# Sumf1 Formylglycine-generating enzyme, Mus musculus

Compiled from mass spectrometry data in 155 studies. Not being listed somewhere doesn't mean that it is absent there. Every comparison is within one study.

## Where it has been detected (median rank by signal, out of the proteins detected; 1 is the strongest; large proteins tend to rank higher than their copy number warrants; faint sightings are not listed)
  small intestine epithelium — #490 of 4900 (1 study)
  splenic red pulp macrophages — #730 of 6400 (1 study)
  J774A.1 cells — #1600 of 5900 (1 study)
  peritoneal macrophages — #2000 of 6800 (1 study)
  calvarial osteoblasts — #1800 of 4800 (1 study)
  peritoneal exudate cells — #1900 of 4700 (1 study)
  peritoneal mast cells — #1900 of 4700 (1 study)
  gonadal white adipocytes — #2600 of 7600 (1 study)
  MIN6 cells — #2700 of 8300 (1 study)
  tenocytes — #2500 of 6200 (1 study)
  bone marrow-derived macrophages — #2600 of 6200 (6 studies, 1700 to 4300)
  liver-recruited macrophages — #2200 of 4600 (1 study)
  MutuDC cells — #2700 of 6400 (1 study)
  GT1-7 cells — #2000 of 3700 (1 study)
  intestinal crypts — #2200 of 4100 (1 study)
  epididymal white adipose tissue — #2800 of 6700 (2 studies, 910 to 4700)
  embryonic fibroblasts — #2800 of 6600 (16 studies, middle half 2200 to 3900)
  hepatoma cells — #3200 of 8600 (1 study)
  bone marrow inflammatory monocytes — #2800 of 6700 (1 study)
  skeletal muscle — #2400 of 4600 (1 study)
  immortalized bone marrow-derived macrophages — #2400 of 4400 (5 studies, 1300 to 3100)
  BMA3.1A7 cells — #2700 of 5500 (1 study)
  gastrocnemius muscle — #2400 of 4300 (2 studies, 1300 to 3600)
  NIH-3T3 cells — #2900 of 6200 (4 studies, 1900 to 4000)
  RAW264.7 cells — #3000 of 6200 (1 study)
  spinal cord stem cell cultures — #3300 of 7700 (1 study)
  fibroblasts — #3400 of 7900 (1 study)
  Neuro-2a cells — #3200 of 7200 (2 studies, 2300 to 4200)
  osteoclasts — #2200 of 3400 (1 study)
  pancreatic islets — #3500 of 8400 (3 studies, 3300 to 4000)
  mIMCD-3 cells — #2900 of 5100 (2 studies)
  thoracic aorta — #3700 of 7900 (1 study)
  sperm — #2700 of 4200 (1 study)
  cancer-associated fibroblasts — #3200 of 5500 (1 study)
  LM3 cells — #3300 of 5800 (1 study)
  cultured microglia — #3600 of 7000 (1 study)
  astrocytes — #3600 of 6800 (2 studies, 3600 to 3700)
  CD8+ T cells — #3800 of 7300 (4 studies, 2900 to 4200)
  spinal cord macrophages — #4100 of 8400 (1 study)
  N9 microglia — #3500 of 6300 (1 study)
  liver sinusoidal endothelial cells — #3600 of 6500 (1 study)
  liver — #3600 of 6400 (21 studies, middle half 3100 to 4200)
  visceral adipose tissue — #3600 of 6400 (2 studies, 2500 to 4700)
  skin fibroblasts — #3400 of 5400 (1 study)
  Ba/F3 cells — #3200 of 4900 (1 study)
  kidney tubules — #3600 of 6100 (2 studies, 3100 to 4100)
  BV-2 cells — #3600 of 6200 (3 studies, 3200 to 3800)
  intestinal epithelial cells — #4000 of 7300 (1 study)
  Hepa 1-6 cells — #4200 of 7800 (1 study)
  NSC-34 cells — #3800 of 6300 (1 study)
  cortical astrocytes — #3900 of 6500 (1 study)
  microglia — #4100 of 7000 (5 studies, 2400 to 4700)
  MEF cells — #3600 of 5100 (1 study)
  ML-1 cells — #4200 of 7000 (1 study)
  E0771 cells — #3900 of 6000 (1 study)
  small intestine — #4200 of 6900 (1 study)
  jejunum — #4400 of 7600 (2 studies, 3700 to 5100)
  IMG microglial cells — #4500 of 7700 (2 studies, 4200 to 4800)
  embryonic stem cells — #4200 of 6800 (3 studies, 2600 to 5600)
  B16 cells — #3800 of 5600 (1 study)
  subcutaneous adipose tissue — #4800 of 8700 (1 study)
  mast cells — #4200 of 6600 (1 study)
  muscle stem cells — #4300 of 6900 (1 study)
  intestine — #4600 of 7800 (2 studies, 4400 to 4800)
  testis — #5000 of 8900 (2 studies, 4800 to 5200)
  podocytes — #4500 of 7400 (1 study)
  mini-oocytes — #4100 of 6000 (1 study)
  kidney — #4600 of 7400 (5 studies, 4000 to 5700)
  primary myoblasts — #4200 of 6000 (1 study)
  subcutaneous white adipose tissue — #4600 of 6900 (2 studies, 3600 to 5600)
  cardiac outflow tract — #4400 of 6200 (1 study)
  brown adipose tissue — #5000 of 7900 (1 study)
  pancreatic cancer cells — #5000 of 7100 (1 study)
  blood progenitor cells — #5400 of 8300 (1 study)
  lung — #5400 of 7900 (5 studies, 1000 to 5400)
  kidney glomerulus — #5800 of 8800 (1 study)
  cortical neurons — #5800 of 8600 (1 study)
  glomeruli — #6200 of 9700 (1 study)

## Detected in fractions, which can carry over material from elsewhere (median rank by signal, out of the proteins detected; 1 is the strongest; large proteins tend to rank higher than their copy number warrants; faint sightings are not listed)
  bone marrow, membranes — #2700 of 8900 (1 study)

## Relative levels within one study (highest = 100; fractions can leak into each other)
  fractions of 4T1 cells: motile vesicles 100, blebbisomes 29, 2800 g pellet 22, large extracellular vesicles 11, down to small extracellular vesicles 3

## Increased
  low-quality vs standard-quality feeder layer, medium at 16 h, in conditioned medium of lethally irradiated mouse 3T3-J2 fibroblast feeder cells: 2.3× (n=3)
  LPS and IL-4 (24 h) vs naive, in CD19+ B cells sorted from lymph nodes of adult C57BL/6 mice: quantified only in LPS + IL-4 (n=3)
  anti-CD40 + IL-4 (40 h) vs naive, in B cells purified from lymph nodes of adult C57BL/6 mice: quantified only in CD40 + IL-4 (n=3)
  anti-IgM + anti-CD40 + IL-4 (40 h) vs naive, in B cells purified from lymph nodes of adult C57BL/6 mice: quantified only in IgM + CD40 + IL-4 (n=3)
  anti-IgM + IL-4 (40 h) vs naive, in B cells purified from lymph nodes of adult C57BL/6 mice: quantified only in IgM + IL-4 (n=3)
  Compound 27 Elovl1 inhibitor (5 days) vs vehicle, in cytoplasmic fraction of bone marrow cells from INR leukemic mice co-cultured with bone marrow endothelial cells: 1.6× (n=3)
  Emc3 knockout vs floxed control, in brown adipose tissue of mice: quantified only in Emc3 KO (n=3)
  CD3/CD28 activation for 24 h vs non-stimulated, empty vector, in primary CD4+ T cells from mice transduced with an empty vector: 1.5× (n=4)
  CD3/CD28 activation for 48 h vs non-stimulated, empty vector, in primary CD4+ T cells from mice transduced with an empty vector: 2.1× (n=4)
  wild-type C. rodentium-attached cells (6 dpi) vs uninfected, in EpCAM+ colonic epithelial cells sorted from distal colon of C57BL/6 mice: 1.8× (n=3)
  CRM12 C. rodentium-attached cells (6 dpi) vs uninfected, in EpCAM+ colonic epithelial cells sorted from distal colon of C57BL/6 mice: 1.8× (n=3)
  CYLD-deficient vs wild-type, day 3 of reprogramming, in mouse embryonic fibroblasts and early iPSC colonies during reprogramming with Yamanaka factors: 1.7× (n=3)
  Clpp knockout plus Lonp1 knockdown vs control, in immortalized mouse embryonic fibroblasts: quantified only in CLPP KO + LONP1 KD (n=3)
  Lonp1 siRNA knockdown vs non-targeting siRNA, both in Clpp knockout cells, in immortalized mouse embryonic fibroblasts: quantified only in CLPP KO + LONP1 KD (n=3)
  6-AN/Cys@ZIF-8 (24 h) vs untreated, in mouse Hepa1-6 hepatoma cells: 1.5× (n=4)
  LPS (24 h) vs untreated, in MARCKS knockout cells, in immortalized mouse macrophages with CRISPR MARCKS knockout: 2.3× (n=3)
  wild-type Citrobacter rodentium infection vs uninfected, in intestinal epithelial cells isolated from the colon of mice: 1.4× (n=2)
  AML1-ETO-driven vs MLL-AF9-driven leukemia, in leukemia stem cell-enriched GFP+Kit+ bone marrow cells from mice transplanted with LSK cells transduced with an oncogene: 1.9× (n=4)
  Slc6a6 (TauT) knockout vs wild type, in Lin-negative leukemia stem cells sorted from spleens of leukemic mice: 1.9× (n=5)
  DEN-induced tumor vs saline-treated liver, in mitochondria isolated from liver of adult C3H/HeJ mice: 1.6× (n=8)
  DEN-induced tumor vs nontumor tissue of DEN-treated mice, in mitochondria isolated from liver of adult C3H/HeJ mice: 1.8× (n=9)
  hepatocyte Atg7 knockout with p62 T352A vs control, in cytoplasmic fraction of livers from 3-month-old C57BL/6 mice: 1.9×
  bleomycin (21 days) vs PBS, in wild type, in lung of adult C57BL/6J mice: 1.3× (n=3)
  osmotic stress (sucrose 450 mosm/L, 24 h) vs control medium, both mock transfected, in mouse embryonic fibroblast (MEF) cells: 3× (n=5)
  osmotic stress (sucrose 450 mosm/L, 24 h) vs control medium, both Bpgm knockdown, in mouse embryonic fibroblast (MEF) cells: 2.2× (n=5)
  postnatal day 5 vs day 2, in oocytes isolated from mouse ovaries: 2.4× (n=6)
  cerulein-induced acute pancreatitis vs sham, in pancreas of mice: 1.6× (n=6)
  chronic hypoxia vs standard chow diet (normoxia), in right ventricle of adult mice: 1.9× (n=4)

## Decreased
  4 weeks vs 1 week of age, in brain of C57BL/6J mice: 2.1× (n=9)
  day 3 vs day 0 of reprogramming, wild-type, in mouse embryonic fibroblasts and early iPSC colonies during reprogramming with Yamanaka factors: 2× (n=3)
  day 3 vs day 0 of reprogramming, CYLD-deficient, in mouse embryonic fibroblasts and early iPSC colonies during reprogramming with Yamanaka factors: 1.5× (n=3)
  4 weeks vs 1 week of age, in liver of C57BL/6J mice: 1.8× (n=10)
  IgE and IL-33 vs untreated, in cultured primary mouse mast cells: 1.6× (n=4)
  low arginine vs normal arginine medium, both with GCN2iB, in mouse MBEC4 brain microvascular endothelial cells: 1.9× (n=3)
  BB94 vs DMSO, in conditioned medium of cultured pancreatic cancer cells derived from KPCP mouse tumors: 1.6× (n=3)

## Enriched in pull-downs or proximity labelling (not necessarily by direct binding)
  Twinkle-K320E-APEX2 vs empty vector, in APEX2 proximity-labelling streptavidin pull-downs from mouse C2C12 myoblasts: quantified only in K320E-APEX2 (n=3)
  TurboID pull-down vs general negative control, in TurboID streptavidin pull-downs from mouse embryonic fibroblast cells: 2.9× (n=5)
  biotin added vs no biotin, after yeast cell uptake, in streptavidin pull-downs from mouse MuTuDC dendritic cells expressing TurboID-IRAP: quantified only in with biotin (n=4)

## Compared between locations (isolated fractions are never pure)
  MoVes vs small EVs, in extracellular vesicles from mouse 4T1 breast cancer cells: 38× higher (n=3)
  MoVes vs large EVs, in extracellular vesicles from mouse 4T1 breast cancer cells: 7.8× higher (n=3)